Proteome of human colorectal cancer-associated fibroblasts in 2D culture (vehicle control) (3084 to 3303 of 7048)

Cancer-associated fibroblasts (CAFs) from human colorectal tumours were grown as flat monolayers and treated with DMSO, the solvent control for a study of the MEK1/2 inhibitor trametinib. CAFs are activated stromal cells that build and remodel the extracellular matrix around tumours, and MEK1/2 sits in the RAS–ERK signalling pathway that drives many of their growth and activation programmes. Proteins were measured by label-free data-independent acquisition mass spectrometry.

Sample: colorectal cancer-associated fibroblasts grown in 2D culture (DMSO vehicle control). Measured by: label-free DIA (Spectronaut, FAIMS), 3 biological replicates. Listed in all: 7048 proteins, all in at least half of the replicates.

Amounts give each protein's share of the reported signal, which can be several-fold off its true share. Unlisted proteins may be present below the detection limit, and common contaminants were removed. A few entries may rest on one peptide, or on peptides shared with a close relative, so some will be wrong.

* GGPS1 (Geranylgeranyl pyrophosphate synthase) — 29 ppm
* MICU1 (Calcium uptake protein 1, mitochondrial) — 29 ppm
* GOLGA4 (Golgin subfamily A member 4) — 29 ppm
* UACA (Uveal autoantigen with coiled-coil domains and ankyrin repeats) — 29 ppm
* GABARAPL1 (Gamma-aminobutyric acid receptor-associated protein-like 1) — 29 ppm
* FZD2 (Frizzled-2) — 29 ppm
* KPNA1 (Importin subunit alpha-5) — 29 ppm
* MAP2K4 (Dual specificity mitogen-activated protein kinase kinase 4) — 29 ppm
* EMC4 (ER membrane protein complex subunit 4) — 29 ppm
* POP4 (Ribonuclease P protein subunit p29) — 29 ppm
* MRRF (Ribosome-recycling factor, mitochondrial) — 29 ppm
* SYNE2 (Nesprin-2) — 29 ppm
* WDR12 (Ribosome biogenesis protein WDR12) — 29 ppm
* GTF3C5 (General transcription factor 3C polypeptide 5) — 29 ppm
* TM9SF1 (Transmembrane 9 superfamily member 1) — 28 ppm
* SDF2 (Stromal cell-derived factor 2) — 28 ppm
* BACC1 (BPTF-associated chromatin complex component 1) — 28 ppm
* HSDL1 (Inactive hydroxysteroid dehydrogenase-like protein 1) — 28 ppm
* CLIP2 (CAP-Gly domain-containing linker protein 2) — 28 ppm
* BPHL (Serine hydrolase BPHL) — 28 ppm
* SUN1 (SUN domain-containing protein 1) — 28 ppm
* FAM50A (Protein FAM50A) — 28 ppm
* RAB29 (Ras-related protein Rab-7L1) — 28 ppm
* OSGEP (tRNA N6-adenosine threonylcarbamoyltransferase) — 28 ppm
* ATPAF1 (ATP synthase mitochondrial F1 complex assembly factor 1) — 28 ppm
* NUDT2 (Bis(5'-nucleosyl)-tetraphosphatase [asymmetrical]) — 28 ppm
* IGF2BP1 (Insulin-like growth factor 2 mRNA-binding protein 1) — 28 ppm
* LSG1 (Large subunit GTPase 1 homolog) — 28 ppm
* UBE2R2 (Ubiquitin-conjugating enzyme E2 R2) — 28 ppm
* AARSD1 (Alanyl-tRNA editing protein Aarsd1) — 28 ppm
* PYCR1 (Pyrroline-5-carboxylate reductase 1, mitochondrial) — 28 ppm
* SCAMP2 (Secretory carrier-associated membrane protein 2) — 28 ppm
* CENPV (Centromere protein V) — 28 ppm
* INTS13 (Integrator complex subunit 13) — 28 ppm
* WDR45B (WD repeat domain phosphoinositide-interacting protein 3) — 28 ppm
* TSC1 (Hamartin) — 28 ppm
* TBC1D5 (TBC1 domain family member 5) — 28 ppm
* NFIC (Nuclear factor 1 C-type) — 28 ppm
* BICC1 (Protein bicaudal C homolog 1) — 28 ppm
* AFG2A (ATPase family gene 2 protein homolog A) — 28 ppm
* VPS53 (Vacuolar protein sorting-associated protein 53 homolog) — 28 ppm
* PSMG2 (Proteasome assembly chaperone 2) — 28 ppm
* DNAAF5 (Dynein axonemal assembly factor 5) — 28 ppm
* MYEF2 (Myelin expression factor 2) — 28 ppm
* MRPS12 (Small ribosomal subunit protein uS12m) — 28 ppm
* CLPTM1L (Lipid scramblase CLPTM1L) — 28 ppm
* RARS2 (Probable arginine--tRNA ligase, mitochondrial) — 28 ppm
* FRY (Protein furry homolog) — 28 ppm
* SEC62 (Translocation protein SEC62) — 28 ppm
* ERCC2 (General transcription and DNA repair factor IIH helicase subunit XPD) — 28 ppm
* PPP2R5A (Serine/threonine-protein phosphatase 2A 56 kDa regulatory subunit alpha isoform) — 28 ppm
* MIX23 (Protein MIX23) — 28 ppm
* KRR1 (KRR1 small subunit processome component homolog) — 28 ppm
* GLUL (Glutamine synthetase) — 28 ppm
* COG7 (Conserved oligomeric Golgi complex subunit 7) — 28 ppm
* EHBP1 (EH domain-binding protein 1) — 28 ppm
* LZTFL1 (Leucine zipper transcription factor-like protein 1) — 28 ppm
* ARHGAP10 (Rho GTPase-activating protein 10) — 28 ppm
* PDCL3 (Phosducin-like protein 3) — 28 ppm
* BID (BH3-interacting domain death agonist) — 28 ppm
* CYP27A1 (Sterol 26-hydroxylase, mitochondrial) — 28 ppm
* DNAJC2 (DnaJ homolog subfamily C member 2) — 28 ppm
* TCF25 (Ribosome quality control complex subunit TCF25) — 28 ppm
* AQR (RNA helicase aquarius) — 28 ppm
* DENND3 (DENN domain-containing protein 3) — 28 ppm
* ABCC3 (ATP-binding cassette sub-family C member 3) — 28 ppm
* LCMT1 (Leucine carboxyl methyltransferase 1) — 28 ppm
* SURF1 (Surfeit locus protein 1) — 28 ppm
* ARIH2 (E3 ubiquitin-protein ligase ARIH2) — 28 ppm
* PWP1 (Periodic tryptophan protein 1 homolog) — 28 ppm
* GOSR2 (Golgi SNAP receptor complex member 2) — 27 ppm
* POLE3 (DNA polymerase epsilon subunit 3) — 27 ppm
* TXNL4A (Thioredoxin-like protein 4A) — 27 ppm
* USP48 (Ubiquitin carboxyl-terminal hydrolase 48) — 27 ppm
* SUMO3/SUMO2 (Small ubiquitin-related modifier 3) — 27 ppm
* NDUFS6 (NADH dehydrogenase [ubiquinone] iron-sulfur protein 6, mitochondrial) — 27 ppm
* PAK4 (Serine/threonine-protein kinase PAK 4) — 27 ppm
* AVL9 (Late secretory pathway protein AVL9 homolog) — 27 ppm
* MOSPD2 (Motile sperm domain-containing protein 2) — 27 ppm
* MRPL10 (Large ribosomal subunit protein uL10m) — 27 ppm
* CLN5 (Bis(monoacylglycero)phosphate synthase CLN5) — 27 ppm
* PIH1D1 (PIH1 domain-containing protein 1) — 27 ppm
* CLPB (Mitochondrial disaggregase) — 27 ppm
* GAK (Cyclin-G-associated kinase) — 27 ppm
* THUMPD3 (tRNA (guanine(6)-N(2))-methyltransferase THUMP3) — 27 ppm
* VPS26C (Vacuolar protein sorting-associated protein 26C) — 27 ppm
* APP (Amyloid-beta precursor protein) — 27 ppm
* DPM3 (Dolichol-phosphate mannosyltransferase subunit 3) — 27 ppm
* NADK2 (NAD kinase 2, mitochondrial) — 27 ppm
* ACBD6 (Acyl-CoA-binding domain-containing protein 6) — 27 ppm
* TFCP2 (Alpha-globin transcription factor CP2) — 27 ppm
* ZFAND1 (AN1-type zinc finger protein 1) — 27 ppm
* H3-7 (Histone H3-7) — 27 ppm
* EXOSC8 (Exosome complex component RRP43) — 27 ppm
* SEL1L (Protein sel-1 homolog 1) — 27 ppm
* DPCD (Protein DPCD) — 27 ppm
* GRSF1 (G-rich sequence factor 1) — 27 ppm
* LAMB2 (Laminin subunit beta-2) — 27 ppm
* DDX54 (ATP-dependent RNA helicase DDX54) — 27 ppm
* MIPEP (Mitochondrial intermediate peptidase) — 27 ppm
* CHERP (Calcium homeostasis endoplasmic reticulum protein) — 27 ppm
* PLPP1 (Phospholipid phosphatase 1) — 27 ppm
* TIMM21 (Mitochondrial import inner membrane translocase subunit Tim21) — 27 ppm
* MCRIP1 (Mapk-regulated corepressor-interacting protein 1) — 27 ppm
* SAP18 (Histone deacetylase complex subunit SAP18) — 27 ppm
* UBXN7 (UBX domain-containing protein 7) — 27 ppm
* VAV2 (Guanine nucleotide exchange factor VAV2) — 27 ppm
* CBX8 (Chromobox protein homolog 8) — 27 ppm
* ANAPC1 (Anaphase-promoting complex subunit 1) — 27 ppm
* PTPN9 (Tyrosine-protein phosphatase non-receptor type 9) — 27 ppm
* PNKP (Bifunctional polynucleotide phosphatase/kinase) — 27 ppm
* MRPS15 (Small ribosomal subunit protein uS15m) — 27 ppm
* LYAR (Cell growth-regulating nucleolar protein) — 27 ppm
* EEF2K (Eukaryotic elongation factor 2 kinase) — 27 ppm
* NOP14 (Nucleolar protein 14) — 27 ppm
* RAF1 (RAF proto-oncogene serine/threonine-protein kinase) — 27 ppm
* WRNIP1 (ATPase WRNIP1) — 27 ppm
* SCAF4 (SR-related and CTD-associated factor 4) — 27 ppm
* ABRAXAS2 (BRISC complex subunit Abraxas 2) — 27 ppm
* COG8 (Conserved oligomeric Golgi complex subunit 8) — 27 ppm
* WIPI2 (WD repeat domain phosphoinositide-interacting protein 2) — 27 ppm
* NIFK (MKI67 FHA domain-interacting nucleolar phosphoprotein) — 27 ppm
* SURF6 (Surfeit locus protein 6) — 27 ppm
* PTPN12 (Tyrosine-protein phosphatase non-receptor type 12) — 27 ppm
* SAMD9 (Sterile alpha motif domain-containing protein 9) — 27 ppm
* PTDSS2 (Phosphatidylserine synthase 2) — 27 ppm
* MYO10 (Unconventional myosin-X) — 27 ppm
* DNASE2 (Deoxyribonuclease-2-alpha) — 27 ppm
* PHF6 (PHD finger protein 6) — 27 ppm
* TRADD (Tumor necrosis factor receptor type 1-associated DEATH domain protein) — 27 ppm
* PPP2R2D (Serine/threonine-protein phosphatase 2A 55 kDa regulatory subunit B delta isoform) — 27 ppm
* ZNF638 (Zinc finger protein 638) — 27 ppm
* NHLRC2 (NHL repeat-containing protein 2) — 27 ppm
* ALDH5A1 (Succinate-semialdehyde dehydrogenase, mitochondrial) — 27 ppm
* CPSF4 (Cleavage and polyadenylation specificity factor subunit 4) — 26 ppm
* TXNRD2 (Thioredoxin reductase 2, mitochondrial) — 26 ppm
* TOM1 (Target of Myb1 membrane trafficking protein) — 26 ppm
* MAN1C1 (Mannosyl-oligosaccharide 1,2-alpha-mannosidase IC) — 26 ppm
* PPT1 (Palmitoyl-protein thioesterase 1) — 26 ppm
* TTC28 (Tetratricopeptide repeat protein 28) — 26 ppm
* NDUFAF4 (NADH dehydrogenase [ubiquinone] 1 alpha subcomplex assembly factor 4) — 26 ppm
* ATP6V1F (V-type proton ATPase subunit F) — 26 ppm
* NDUFAF3 (NADH dehydrogenase [ubiquinone] 1 alpha subcomplex assembly factor 3) — 26 ppm
* WNK1 (Serine/threonine-protein kinase WNK1) — 26 ppm
* RAP1A (Ras-related protein Rap-1A) — 26 ppm
* TMEM263 (Transmembrane protein 263) — 26 ppm
* DUSP3 (Dual specificity protein phosphatase 3) — 26 ppm
* NOB1 (RNA-binding protein NOB1) — 26 ppm
* PIK3R4 (Phosphoinositide 3-kinase regulatory subunit 4) — 26 ppm
* RIOX2 (Ribosomal oxygenase 2) — 26 ppm
* SYNE3 (Nesprin-3) — 26 ppm
* WDR48 (WD repeat-containing protein 48) — 26 ppm
* EPG5 (Ectopic P granules protein 5 homolog) — 26 ppm
* WDR75 (WD repeat-containing protein 75) — 26 ppm
* NAPG (Gamma-soluble NSF attachment protein) — 26 ppm
* GNAQ (Guanine nucleotide-binding protein G(q) subunit alpha) — 26 ppm
* DENND2A (DENN domain-containing protein 2A) — 26 ppm
* TUBGCP3 (Gamma-tubulin complex component 3) — 26 ppm
* RFC3 (Replication factor C subunit 3) — 26 ppm
* PPP3CB (Serine/threonine-protein phosphatase 2B catalytic subunit beta isoform) — 26 ppm
* PARN (Poly(A)-specific ribonuclease PARN) — 26 ppm
* DNAJB12 (DnaJ homolog subfamily B member 12) — 26 ppm
* NME3 (Nucleoside diphosphate kinase 3) — 26 ppm
* MRPL50 (Large ribosomal subunit protein mL50) — 26 ppm
* NR2C2AP (Nuclear receptor 2C2-associated protein) — 26 ppm
* TRPV2 (Transient receptor potential cation channel subfamily V member 2) — 26 ppm
* DNM1 (Dynamin-1) — 26 ppm
* PTER (N-acetyltaurine hydrolase) — 26 ppm
* CALHM2 (Calcium homeostasis modulator protein 2) — 26 ppm
* SLC66A3 (Solute carrier family 66 member 3) — 26 ppm
* ATG16L1 (Autophagy-related protein 16-1) — 26 ppm
* LRSAM1 (E3 ubiquitin-protein ligase LRSAM1) — 26 ppm
* KCTD21 (BTB/POZ domain-containing protein KCTD21) — 26 ppm
* SCAMP3 (Secretory carrier-associated membrane protein 3) — 26 ppm
* EIPR1 (EARP and GARP complex-interacting protein 1) — 26 ppm
* TRIP11 (Thyroid receptor-interacting protein 11) — 26 ppm
* DCK (Deoxycytidine kinase) — 26 ppm
* GALNT7 (N-acetylgalactosaminyltransferase 7) — 26 ppm
* ELP2 (Elongator complex protein 2) — 26 ppm
* PPIG (Peptidyl-prolyl cis-trans isomerase G) — 26 ppm
* FZD6 (Frizzled-6) — 26 ppm
* ATP8B2 (Phospholipid-transporting ATPase ID) — 26 ppm
* BOK (Bcl-2-related ovarian killer protein) — 26 ppm
* FAM3C (Protein FAM3C) — 26 ppm
* UBE3A (Ubiquitin-protein ligase E3A) — 26 ppm
* MAEA (E3 ubiquitin-protein transferase MAEA) — 26 ppm
* DPYSL4 (Dihydropyrimidinase-related protein 4) — 26 ppm
* INTS5 (Integrator complex subunit 5) — 26 ppm
* POLR2K (DNA-directed RNA polymerases I, II, and III subunit RPABC4) — 26 ppm
* RIDA (2-iminobutanoate/2-iminopropanoate deaminase) — 26 ppm
* LANCL2 (LanC-like protein 2) — 26 ppm
* PEX14 (Peroxisomal membrane protein PEX14) — 26 ppm
* FARP2 (FERM, ARHGEF and pleckstrin domain-containing protein 2) — 26 ppm
* MRPL1 (Large ribosomal subunit protein uL1m) — 26 ppm
* GSTM5 (Glutathione S-transferase Mu 5) — 26 ppm
* SLC35D1 (Nucleotide sugar transporter SLC35D1) — 26 ppm
* IQSEC1 (IQ motif and SEC7 domain-containing protein 1) — 25 ppm
* OTUD6B (Deubiquitinase OTUD6B) — 25 ppm
* COMMD9 (COMM domain-containing protein 9) — 25 ppm
* MVK (Mevalonate kinase) — 25 ppm
* PIGS (GPI-anchor transamidase component PIGS) — 25 ppm
* TRAPPC8 (Trafficking protein particle complex subunit 8) — 25 ppm
* DIP2B (Disco-interacting protein 2 homolog B) — 25 ppm
* DYRK1B (Dual specificity tyrosine-phosphorylation-regulated kinase 1B) — 25 ppm
* ZFYVE16 (Zinc finger FYVE domain-containing protein 16) — 25 ppm
* PARD3B (Partitioning defective 3 homolog B) — 25 ppm
* SH2D4A (SH2 domain-containing protein 4A) — 25 ppm
* LMF2 (Lipase maturation factor 2) — 25 ppm
* MBLAC2 (Acyl-coenzyme A thioesterase MBLAC2) — 25 ppm
* THOC5 (THO complex subunit 5) — 25 ppm
* XPO5 (Exportin-5) — 25 ppm
* CLASP2 (CLIP-associating protein 2) — 25 ppm
* TBC1D22A (TBC1 domain family member 22A) — 25 ppm
* CHUK (Inhibitor of nuclear factor kappa-B kinase subunit alpha) — 25 ppm
* RAB3D (Ras-related protein Rab-3D) — 25 ppm
* TOR1B (Torsin-1B) — 25 ppm
* VCPIP1 (Deubiquitinating protein VCPIP1) — 25 ppm
* HGH1 (Protein HGH1 homolog) — 25 ppm
* DCAF13 (DDB1- and CUL4-associated factor 13) — 25 ppm
* ASCC2 (Activating signal cointegrator 1 complex subunit 2) — 25 ppm